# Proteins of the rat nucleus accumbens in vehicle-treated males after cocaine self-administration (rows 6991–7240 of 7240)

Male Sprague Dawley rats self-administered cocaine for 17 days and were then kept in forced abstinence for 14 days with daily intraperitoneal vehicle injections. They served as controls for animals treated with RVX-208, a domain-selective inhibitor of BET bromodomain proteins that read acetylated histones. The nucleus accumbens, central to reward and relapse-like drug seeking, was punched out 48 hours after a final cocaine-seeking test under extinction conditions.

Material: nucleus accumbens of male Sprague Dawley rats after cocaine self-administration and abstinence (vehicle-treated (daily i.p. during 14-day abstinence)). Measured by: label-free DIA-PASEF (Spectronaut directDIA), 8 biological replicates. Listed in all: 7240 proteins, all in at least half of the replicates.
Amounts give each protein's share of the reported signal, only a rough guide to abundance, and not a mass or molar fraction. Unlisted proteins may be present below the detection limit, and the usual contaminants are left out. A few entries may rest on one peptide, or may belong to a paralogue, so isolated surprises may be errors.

| rank | gene name | protein id | description | share (ppm) |
| --- | --- | --- | --- | --- |
| 6991 | Gypc | Q6XFR6 | Glycophorin-C | 7.9 |
| 6992 | Ccnl1 | Q9R1Q2 | Cyclin-L1 | 7.9 |
| 6993 | Cd63 | P28648 | CD63 antigen | 7.8 |
| 6994 | Tcof1 | A0A8I6A9F9 | Treacle ribosome biogenesis factor 1 | 7.8 |
| 6995 | Sil1 | Q6P6S4 | Nucleotide exchange factor SIL1 | 7.8 |
| 6996 | Gnl3 | Q811S9 | Guanine nucleotide-binding protein-like 3 | 7.8 |
| 6997 | Dhx16 | Q6MG13 | RNA helicase | 7.8 |
| 6998 | Ptpru | A0A0G2K3H0 | protein-tyrosine-phosphatase | 7.8 |
| 6999 | Gnat2 | D4AA42 | G protein subunit alpha transducin 2 | 7.8 |
| 7000 | Stard13 | A0A8I6AFY2 | StAR-related lipid transfer domain containing 13 | 7.8 |
| 7001 | Asb6 | A0A8I6ANG1 | Ankyrin repeat and SOCS box-containing 6 | 7.8 |
| 7002 | Sp2 | B5DEH3 | Sp2 protein | 7.8 |
| 7003 | Cstf2t | A0A8I5ZW25 | Cleavage stimulation factor subunit 2, tau variant | 7.8 |
| 7004 | Notch1 | Q07008 | Neurogenic locus notch homolog protein 1 | 7.7 |
| 7005 | Ciao2b | D3Z8Q7 | Cytosolic iron-sulfur assembly component 2B | 7.7 |
| 7006 | Ddx47 | A0A8I5ZKX7 | RNA helicase | 7.7 |
| 7007 | Afap1 | Q8VH46 | Actin filament-associated protein 1 | 7.6 |
| 7008 | Ptpn14 | A0A0G2K2N0 | Tyrosine-protein phosphatase non-receptor type | 7.6 |
| 7009 | Gpnmb | Q6P7C7 | Transmembrane glycoprotein NMB | 7.6 |
| 7010 | Dcun1d2 | A0A0U1RRP2 | DCN1-like protein | 7.6 |
| 7011 | Ric1 | D4A224 | Protein RIC1 homolog | 7.6 |
| 7012 | Yipf2 | Q5XIT3 | Protein YIPF2 | 7.5 |
| 7013 | Rhbdd3 | Q642B3 | Rhomboid domain-containing protein 3 | 7.5 |
| 7014 | Ahsa2 | A0A0G2K7W5 | Activator of HSP90 ATPase homolog 2 | 7.5 |
| 7015 | Yeats4 | A6IGR9 | YEATS domain containing 4 | 7.5 |
| 7016 | Immp2l | A0A8I6A7I6 | Inner mitochondrial membrane peptidase subunit 2 | 7.5 |
| 7017 | Cadm1 | A0A8I5Y709 | Cell adhesion molecule 1 | 7.4 |
| 7018 | Samd9l | A0A0G2JVT8 | Sterile alpha motif domain containing 9-like | 7.4 |
| 7019 | Rpp30 | D3ZU51 | Ribonuclease P/MRP subunit p30 | 7.4 |
| 7020 | Dcp1b | D3ZZJ7 | 5'-(N(7)-methylguanosine 5'-triphospho)-[mRNA] hydrolase | 7.4 |
| 7021 | Unkl | D4A3S7 | Unk like zinc finger | 7.4 |
| 7022 | Rfc3 | Q5M830 | Replication factor C subunit 3 | 7.4 |
| 7023 | Ap5z1 | A0A0G2JYJ5 | Adaptor related protein complex 5 subunit zeta 1 | 7.4 |
| 7024 | Pdcd11 | D3ZNI3 | Programmed cell death 11 | 7.4 |
| 7025 | Htra1 | Q9QZK5 | Serine protease HTRA1 | 7.3 |
| 7026 | Tmem62 | A0A8I6A4E5 | Transmembrane protein 62 | 7.3 |
| 7027 | Phc3 | A0A0G2K2B0 | Polyhomeotic homolog 3 | 7.3 |
| 7028 | Foxj3 | A0A0G2JWM4 | Forkhead box J3 | 7.3 |
| 7029 | Tmem151a | M0RAG0 | Transmembrane protein 151A | 7.3 |
| 7030 | Dohh | Q5PPJ4 | Deoxyhypusine hydroxylase | 7.3 |
| 7031 | Elovl2 | A0A8I6ADF0 | Elongation of very long chain fatty acids protein 2 | 7.3 |
| 7032 | Cln6 | D3ZZ46 | CLN6, transmembrane ER protein | 7.3 |
| 7033 | Tm2d3 | A0A8I6ACD9 | TM2 domain-containing protein 3 | 7.2 |
| 7034 | Abcd1 | D3ZHR2 | ATP-binding cassette sub-family D member 1 | 7.2 |
| 7035 | Stom | A0A8I5ZV26 | Stomatin | 7.2 |
| 7036 | Recql | Q6AYJ1 | ATP-dependent DNA helicase Q1 | 7.2 |
| 7037 | Sh3rf3 | M0R6D9 | RING-type E3 ubiquitin transferase | 7.2 |
| 7038 | Abhd5 | Q6QA69 | 1-acylglycerol-3-phosphate O-acyltransferase ABHD5 | 7.2 |
| 7039 | Pop1 | A0A0G2K4R5 | POP1 homolog, ribonuclease P/MRP subunit | 7.2 |
| 7040 | E2f3 | A0A0G2JTE8 | E2F transcription factor 3 | 7.2 |
| 7041 | Lig4 | D4A0U6 | DNA ligase | 7.1 |
| 7042 | Slc25a35 | A0A8I6AH66 | Solute carrier family 25, member 35 | 7.1 |
| 7043 | Itgb6 | Q6AYF4 | Integrin beta-6 | 7.1 |
| 7044 | Man2b2 | Q7TP34 | Ab2-450 | 7.1 |
| 7045 | Tsen34 | Q5XIB7 | tRNA-splicing endonuclease subunit Sen34 | 7 |
| 7046 | Dhx38 | D4A321 | RNA helicase | 7 |
| 7047 | Sgcz | A0A0G2K1J1 | Sarcoglycan zeta | 7 |
| 7048 | Tmem51 | D4AE69 | Transmembrane protein 51 | 7 |
| 7049 | Rgp1 | A0A8I5ZYV2 | RGP1 homolog, RAB6A GEF complex partner 1 | 7 |
| 7050 | Dync2li1 | Q6AY43 | Cytoplasmic dynein 2 light intermediate chain 1 | 6.9 |
| 7051 | Dnajc28 | Q6AYG2 | DnaJ heat shock protein family (Hsp40) member C28 | 6.9 |
| 7052 | Usp45 | A0A0G2K4S7 | Ubiquitin carboxyl-terminal hydrolase | 6.9 |
| 7053 | Map2k3 | F7EXM7 | mitogen-activated protein kinase kinase | 6.9 |
| 7054 | Med20 | Q5XIE9 | Mediator of RNA polymerase II transcription subunit 20 | 6.8 |
| 7055 | Mrps14 | A0A8I6AMX3 | Mitochondrial ribosomal protein S14 | 6.8 |
| 7056 | Prr3 | Q6MG07 | Proline-rich protein 3 | 6.8 |
| 7057 | Mto1 | F1LYH3 | Protein MTO1 homolog, mitochondrial | 6.8 |
| 7058 | Slc7a6os | G3V8N8 | Probable RNA polymerase II nuclear localization protein SLC7A6OS | 6.8 |
| 7059 | Pbx1 | A0A8I5ZR45 | PBX homeobox 1 | 6.8 |
| 7060 | Cers6 | A0A8I5ZL71 | Ceramide synthase 6 | 6.7 |
| 7061 | Kcna3 | P15384 | Potassium voltage-gated channel subfamily A member 3 | 6.7 |
| 7062 | Rrn3 | A0A0G2K8U0 | RRN3 homolog, RNA polymerase I transcription factor | 6.7 |
| 7063 | Dlk1 | O70534 | Protein delta homolog 1 | 6.7 |
| 7064 | Gtdc1 | A0A8I6A338 | tRNA-queuosine alpha-mannosyltransferase | 6.7 |
| 7065 | Atp10b | A0A8I6GEB1 | Phospholipid-transporting ATPase | 6.7 |
| 7066 | Aspn | A6J6W0 | Asporin | 6.7 |
| 7067 | Inppl1 | Q9WVR3 | Phosphatidylinositol 3,4,5-trisphosphate 5-phosphatase 2 | 6.7 |
| 7068 | Dgcr2 | A0A0G2QC32 | DiGeorge syndrome critical region gene 2 | 6.7 |
| 7069 | Cox8a | P80433 | Cytochrome c oxidase subunit 8A, mitochondrial | 6.7 |
| 7070 | Strada | A0A8I5ZXZ5 | STE20-related kinase adapter protein alpha | 6.7 |
| 7071 | Ap4s1 | A0A0G2K410 | AP complex subunit sigma | 6.7 |
| 7072 | Dhx40 | Q5XI69 | Probable ATP-dependent RNA helicase DHX40 | 6.7 |
| 7073 | Txndc16 | D3ZQK4 | Thioredoxin domain containing 16 | 6.6 |
| 7074 | Kcnh2 | O08962 | Voltage-gated inwardly rectifying potassium channel KCNH2 | 6.6 |
| 7075 | Htr2a | P14842 | 5-hydroxytryptamine receptor 2A | 6.6 |
| 7076 | Prcc | A0A8I6AEX5 | Proline rich mitotic checkpoint control factor | 6.6 |
| 7077 | Bcl7b | A0A8I6ARW9 | BAF chromatin remodeling complex subunit BCL7B | 6.6 |
| 7078 | Mast2 | A0A8I5ZMP0 | non-specific serine/threonine protein kinase | 6.6 |
| 7079 | Alg3 | M0R7D2 | Dol-P-Man:Man(5)GlcNAc(2)-PP-Dol alpha-1,3-mannosyltransferase | 6.6 |
| 7080 | Icmt | Q9WVM4 | Protein-S-isoprenylcysteine O-methyltransferase | 6.5 |
| 7081 | Mapkap1 | Q6AYF1 | Target of rapamycin complex 2 subunit MAPKAP1 | 6.5 |
| 7082 | Adap2 | Q9JK15 | Arf-GAP with dual PH domain-containing protein 2 | 6.5 |
| 7083 | Msh2 | B1WBQ7 | DNA mismatch repair protein | 6.5 |
| 7084 | Ino80c | Q5BJY3 | INO80 complex subunit C | 6.5 |
| 7085 | Cand2 | Q9R0L4 | Cullin-associated NEDD8-dissociated protein 2 | 6.5 |
| 7086 | Lgi4 | A0A8I5ZQZ4 | Leucine-rich repeat LGI family, member 4 | 6.5 |
| 7087 | Rpl9-ps20 | A0A8I5ZUM9 | Large ribosomal subunit protein uL6 | 6.4 |
| 7088 | Bcar3 | D3ZAZ5 | Breast cancer anti-estrogen resistance protein 3 homolog | 6.4 |
| 7089 | Ighmbp2 | Q9EQN5 | DNA-binding protein SMUBP-2 | 6.3 |
| 7090 | Ogn | A0A1W2Q6Q0 | Mimecan | 6.3 |
| 7091 | Slc22a4 | Q9R141 | Solute carrier family 22 member 4 | 6.3 |
| 7092 | Cdan1 | D4A1U4 | Codanin 1 | 6.2 |
| 7093 | Cep97 | D4AC95 | Centrosomal protein 97 | 6.2 |
| 7094 | Rit1 | A0A8I6ABM0 | Ras-like without CAAX 1 | 6.2 |
| 7095 | Lpin1 | A0A8I5ZPU6 | phosphatidate phosphatase | 6.2 |
| 7096 | Pbx3 | A0A0G2K9K8 | PBX homeobox 3 | 6.2 |
| 7097 | Nr2f6/Nr2f2 | O09017 | Nuclear receptor subfamily 2 group F member 6 | 6.2 |
| 7098 | Supt7l | A6HA51 | SPT7 like, STAGA complex subunit gamma | 6.2 |
| 7099 | Pex1 | A0A8I6ALA5 | Peroxisomal ATPase PEX1 | 6.2 |
| 7100 | Sowahc | A0A8I5ZZT6 | Sosondowah ankyrin repeat domain family member C | 6.2 |
| 7101 | Tepsin | G3V8Y7 | AP-4 complex accessory subunit Tepsin | 6.1 |
| 7102 | Tdrd3 | Q66HC1 | Tudor domain-containing protein 3 | 6.1 |
| 7103 | Fkbp9 | Q66H94 | Peptidyl-prolyl cis-trans isomerase FKBP9 | 6.1 |
| 7104 | Naa80 | A0A0G2JV35 | N(alpha)-acetyltransferase 80, NatH catalytic subunit | 6 |
| 7105 | Camk1g | Q7TNJ7 | Calcium/calmodulin-dependent protein kinase type 1G | 6 |
| 7106 | P80349 | P80349 | Fuctinin-3 | 6 |
| 7107 | Brat1 | A0A8I6A979 | BRCA1-associated ATM activator 1 | 6 |
| 7108 | Rsrc2 | Q5PQR4 | Arginine/serine-rich coiled-coil protein 2 | 6 |
| 7109 | Sh3glb2 | A0A8I5ZMU1 | Endophilin-B2 | 6 |
| 7110 | Usp38 | D3Z8K5 | ubiquitinyl hydrolase 1 | 5.9 |
| 7111 | Idnk | Q32PY9 | Probable gluconokinase | 5.9 |
| 7112 | Slc38a2 | Q9JHE5 | Sodium-coupled neutral amino acid symporter 2 | 5.9 |
| 7113 | Mdm1 | Q5PQN4 | Nuclear protein MDM1 | 5.9 |
| 7114 | Zc3h13 | E9PSN4 | Zinc finger CCCH type containing 13 | 5.9 |
| 7115 | Abcc10 | A0A8I5ZL94 | ATP binding cassette subfamily C member 10 | 5.8 |
| 7116 | Casp8 | Q9JHX4 | Caspase-8 | 5.8 |
| 7117 | Dynll1 | P63170 | Dynein light chain 1, cytoplasmic | 5.8 |
| 7118 | Rybp | F1M771 | RING1 and YY1 binding protein | 5.7 |
| 7119 | Rrp7a | A0A8I6A4N9 | Ribosomal RNA processing 7 homolog A | 5.6 |
| 7120 | Chrm2 | P10980 | Muscarinic acetylcholine receptor M2 | 5.6 |
| 7121 | Scrg1 | Q9Z0K6 | Scrapie-responsive protein 1 | 5.6 |
| 7122 | ENSRNOG00000063280 | A0A8I6ADQ7 | Small ribosomal subunit protein uS5 C-terminal domain-containing protein | 5.6 |
| 7123 | Bccip | D3ZB65 | BRCA2 and CDKN1A interacting protein | 5.5 |
| 7124 | Bet1l | O35152 | BET1-like protein | 5.5 |
| 7125 | Cnep1r1 | D3ZJA8 | Nuclear envelope phosphatase-regulatory subunit 1 | 5.4 |
| 7126 | Rrp12 | A0A8I6AUM3 | Ribosomal RNA processing 12 | 5.4 |
| 7127 | Pum3 | Q562C7 | Pumilio homolog 3 | 5.4 |
| 7128 | Kcnk2 | Q920B6 | Potassium channel subfamily K member 2 | 5.4 |
| 7129 | Lrrc41 | Q5M9H1 | Leucine-rich repeat-containing protein 41 | 5.3 |
| 7130 | Smug1 | Q811Q1 | Single-strand selective monofunctional uracil-DNA glycosylase | 5.3 |
| 7131 | Ifi35 | A0A8I6ACU1 | Interferon-induced protein 35 | 5.3 |
| 7132 | Znf148 | Q62806 | Zinc finger protein 148 | 5.3 |
| 7133 | Samd1 | A0A8I6AKG2 | Sterile alpha motif domain containing 1 | 5.3 |
| 7134 | AABR07065823.2 | D3ZC54 | Ig-like domain-containing protein | 5.3 |
| 7135 | Taf9/Taf9b | Q5BKE0 | Transcription initiation factor TFIID subunit 9 | 5.3 |
| 7136 | Spire2 | A0A8I6A365 | Spire-type actin nucleation factor 2 | 5.2 |
| 7137 | Cacna1i | Q9Z0Y8 | Voltage-dependent T-type calcium channel subunit alpha-1I | 5.2 |
| 7138 | Tapbp | A0A8I5ZLY7 | Tapasin | 5.2 |
| 7139 | Polr2m | Q91XQ4 | DNA-directed RNA polymerase II subunit GRINL1A | 5.1 |
| 7140 | Triap1 | D3ZY71 | TP53 regulated inhibitor of apoptosis 1 | 5.1 |
| 7141 | Msh6 | A0A1W2Q695 | DNA mismatch repair protein | 5.1 |
| 7142 | Pygo2 | B5DFG8 | Pygopus family PHD finger 2 | 5.1 |
| 7143 | Mocs1 | A0A8I6GKB1 | Molybdenum cofactor synthesis 1 | 5.1 |
| 7144 | Slc31a1 | Q9JK41 | High affinity copper uptake protein 1 | 5.1 |
| 7145 | Jtb | O88823 | Protein JTB | 5.1 |
| 7146 | Insyn2a | A0A8I5ZUA5 | Inhibitory synaptic factor 2A | 5.1 |
| 7147 | Znf22 | Q9ERU2 | Zinc finger protein 22 | 5 |
| 7148 | Ift140 | F1LY69 | Intraflagellar transport 140 | 5 |
| 7149 | ENSRNOG00000067603 | A0A8I6A6C3 | Ig-like domain-containing protein | 5 |
| 7150 | Msl1 | A0A8I5ZM69 | MSL complex subunit 1 | 5 |
| 7151 | Hsd3b7 | O35048 | 3 beta-hydroxysteroid dehydrogenase type 7 | 4.9 |
| 7152 | Jkamp | D3ZZT8 | JNK1/MAPK8-associated membrane protein | 4.9 |
| 7153 | Sympk | A0A0G2K1E5 | Symplekin scaffold protein | 4.9 |
| 7154 | Rpp25l | A6IIW5 | Ribonuclease P/MRP subunit p25 like | 4.8 |
| 7155 | Itgb3 | Q8R2H2 | Integrin beta-3 | 4.8 |
| 7156 | Rsph4a | D4A8S8 | Radial spoke head component 4A | 4.7 |
| 7157 | Pih1d1 | Q4V7F5 | PIH1 domain-containing protein 1 | 4.7 |
| 7158 | Tox2 | Q76IQ7 | TOX high mobility group box family member 2 | 4.6 |
| 7159 | Tmed1 | Q5BK85 | Transmembrane emp24 domain-containing protein 1 | 4.6 |
| 7160 | Zfp704 | A0A0G2K951 | Zinc finger protein 704 | 4.6 |
| 7161 | Eln | Q99372 | Elastin | 4.6 |
| 7162 | Unc79 | A0A8I5ZLN3 | Unc-79 homolog, NALCN channel complex subunit | 4.6 |
| 7163 | Ormdl2 | D4A2I4 | ORM1-like protein | 4.6 |
| 7164 | Rab40c | A0A8I5ZWU0 | Rab40c, member RAS oncogene family | 4.6 |
| 7165 | Smim11 | F7FM47 | Small integral membrane protein 11 | 4.6 |
| 7166 | Atp6v0b | A0A8J8XD13 | ATPase H+ transporting V0 subunit B | 4.5 |
| 7167 | Lrrc56 | Q4V8C9 | Leucine-rich repeat-containing protein 56 | 4.5 |
| 7168 | Magel2 | D3ZTL5 | MAGE family member L2 | 4.5 |
| 7169 | Cct6b | Q6AYJ7 | Chaperonin containing TCP1 subunit 6B | 4.4 |
| 7170 | Bbs4 | A0A8I5XWT8 | Bardet-Biedl syndrome 4 | 4.4 |
| 7171 | Carnmt1 | Q5BJZ6 | Carnosine N-methyltransferase | 4.3 |
| 7172 | Pcolce | O08628 | Procollagen C-endopeptidase enhancer 1 | 4.3 |
| 7173 | Rassf8 | D4AAU5 | Ras association domain family member 8 | 4.3 |
| 7174 | Ctif | A0A0G2JZZ3 | Cap binding complex dependent translation initiation factor | 4.3 |
| 7175 | Bap1 | D3ZHS6 | Ubiquitin carboxyl-terminal hydrolase BAP1 | 4.3 |
| 7176 | Got2-ps6 | A0A8I6GJR0 | Aspartate aminotransferase | 4.2 |
| 7177 | Prdm4 | Q9QZP2 | PR domain zinc finger protein 4 | 4.2 |
| 7178 | Cacna1f | G3V9W8 | Voltage-dependent L-type calcium channel subunit alpha | 4.2 |
| 7179 | Dpy30 | Q8K3E7 | Protein dpy-30 homolog | 4.1 |
| 7180 | Rpl7l1 | D4A1K2 | Ribosomal protein L7-like 1 | 4.1 |
| 7181 | Ap4e1 | D3ZX21 | AP-4 complex subunit epsilon | 4.1 |
| 7182 | Slc19a1 | Q62866 | Reduced folate transporter | 4 |
| 7183 | Slc41a3 | Q3SWT5 | Solute carrier family 41 member 3 | 4 |
| 7184 | Ppp1r2l1 | A0A8I6GE96 | Similar to RIKEN cDNA 2810408A11 | 4 |
| 7185 | Fbxo27 | A0A8I6AGA4 | F-box protein 27 | 3.9 |
| 7186 | Tomm5 | A0A1B0GWY3 | Translocase of outer mitochondrial membrane 5 | 3.9 |
| 7187 | Mief2 | A0A8I6ACP8 | Mitochondrial elongation factor 2 | 3.9 |
| 7188 | Chic2 | A0A8I6A1Z0 | Cysteine-rich hydrophobic domain 2 | 3.9 |
| 7189 | Rnf17 | A0A8I6GJ74 | Ring finger protein 17 | 3.9 |
| 7190 | Glra2 | P22771 | Glycine receptor subunit alpha-2 | 3.8 |
| 7191 | Taf5 | D3ZH66 | TATA-box binding protein associated factor 5 | 3.8 |
| 7192 | Kbtbd7 | A0A8I6AT07 | Kelch repeat and BTB domain containing 7 | 3.8 |
| 7193 | Nts | P20068 | Neurotensin/neuromedin N | 3.8 |
| 7194 | Ttc27 | A0A8I6ANW3 | Tetratricopeptide repeat protein 27 | 3.7 |
| 7195 | Ddx59 | Q66HG7 | Probable ATP-dependent RNA helicase DDX59 | 3.6 |
| 7196 | Dnmbp | M0R4F8 | Dynamin-binding protein | 3.6 |
| 7197 | Dlg5 | A0A8I5ZSN2 | Discs large MAGUK scaffold protein 5 | 3.5 |
| 7198 | Csnk1a1 | A0A8I6GCP2 | non-specific serine/threonine protein kinase | 3.5 |
| 7199 | Itgb2 | A0A8I5ZVL1 | Integrin subunit beta 2 | 3.5 |
| 7200 | Cers4 | D3ZU86 | Ceramide synthase 4 | 3.5 |
| 7201 | Pamr1 | D4A0A3 | Inactive serine protease PAMR1 | 3.4 |
| 7202 | Nradd | Q8K5A9 | Death domain-containing membrane protein NRADD | 3.3 |
| 7203 | Ldb3 | A0A096MJ01 | LIM domain binding 3 | 3.2 |
| 7204 | ENSRNOG00000069396 | A0A8I6GHL9 | Non-selective voltage-gated ion channel VDAC1 | 3.2 |
| 7205 | Abt1 | Q4KLM5 | Activator of basal transcription 1 | 3.1 |
| 7206 | Casp7 | A0A0G2K9Z4 | Caspase 7 | 3.1 |
| 7207 | Esrrb/Esrra | P11475 | Steroid hormone receptor ERR2 | 3 |
| 7208 | Mfap3l | Q6AYP2 | Microfibrillar-associated protein 3-like | 2.9 |
| 7209 | Ptov1 | Q5U2W6 | Prostate tumor-overexpressed gene 1 protein homolog | 2.9 |
| 7210 | Ttc4 | A0A140UHY1 | Tetratricopeptide repeat domain 4 | 2.9 |
| 7211 | Dnali1 | Q4FZV3 | Axonemal dynein light intermediate polypeptide 1 | 2.8 |
| 7212 | Bop1 | Q562C2 | Ribosome biogenesis protein BOP1 | 2.8 |
| 7213 | Scyl3 | D3ZK09 | SCY1 like pseudokinase 3 | 2.7 |
| 7214 | Slc36a4 | D3ZMH7 | Solute carrier family 36 member 4 | 2.6 |
| 7215 | Casc3 | Q8K3X0 | Protein CASC3 | 2.6 |
| 7216 | Nell1 | Q62919 | Protein kinase C-binding protein NELL1 | 2.6 |
| 7217 | Taf6 | Q63801 | Transcription initiation factor TFIID subunit 6 | 2.6 |
| 7218 | Cyb561 | A0A8J8YNX3 | Transmembrane ascorbate-dependent reductase CYB561 | 2.6 |
| 7219 | Arl10 | A0A8I6AS90 | ADP-ribosylation factor like GTPase 10 | 2.5 |
| 7220 | Rnf167 | Q5XIL0 | E3 ubiquitin-protein ligase RNF167 | 2.4 |
| 7221 | Cwf19l2 | A0A0G2K305 | CWF19 like cell cycle control factor 2 | 2.4 |
| 7222 | Zfp800 | A0A0G2JY61 | Zinc finger protein 800 | 2.4 |
| 7223 | Fmn1 | D4A4Y9 | Formin 1 | 2.3 |
| 7224 | Zfp362 | A0A8I5ZWA1 | Zinc finger protein 362 | 2.2 |
| 7225 | Tti1 | D3Z854 | TELO2 interacting protein 1 | 2.2 |
| 7226 | Serpinf1 | A0A8J8XL70 | Serpin family F member 1 | 2.2 |
| 7227 | Ankrd33b | D3ZTU7 | Ankyrin repeat domain 33B | 2.1 |
| 7228 | Dusp10 | D3ZBG7 | Dual specificity phosphatase 10 | 2.1 |
| 7229 | Ints10 | A0A0G2K8E5 | Integrator complex subunit 10 | 2 |
| 7230 | ENSRNOG00000064986 | A0A8I6A456 | Kinesin motor domain-containing protein | 1.9 |
| 7231 | Paat | Q5XI46 | ATPase PAAT | 1.9 |
| 7232 | Efna5 | P97605 | Ephrin-A5 | 1.9 |
| 7233 | Irf6 | D4AAV0 | Interferon regulatory factor 6 | 1.8 |
| 7234 | Atg4d | M0R5T6 | Cysteine protease | 1.8 |
| 7235 | Ppdpf | Q5PR01 | Pancreatic progenitor cell differentiation and proliferation factor | 1.8 |
| 7236 | Ube1y1 | A0A8I5ZVX0 | E1 ubiquitin-activating enzyme | 1.6 |
| 7237 | Elovl1 | A0A0G2K8N7 | Elongation of very long chain fatty acids protein | 1.6 |
| 7238 | Ssh1 | A0A8I6AIB0 | protein-serine/threonine phosphatase | 1.4 |
| 7239 | Mcc | A0A0G2K098 | MCC regulator of WNT signaling pathway | 1.4 |
| 7240 | Pml | A0A8I6AC37 | PML nuclear body scaffold | 1.2 |